== GLYMA_08G346600 – Uncharacterized protein, Glycine max ==

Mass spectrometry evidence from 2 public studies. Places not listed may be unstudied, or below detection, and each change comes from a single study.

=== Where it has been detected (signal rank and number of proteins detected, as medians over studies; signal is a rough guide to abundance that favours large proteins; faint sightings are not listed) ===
tempeh (microbial community with Glycine max) — #74 of 1100 (1 study)
miso (microbial community with Glycine max) — #200 of 1200 (1 study)
alternative protein food — #1800 of 4300 (1 study)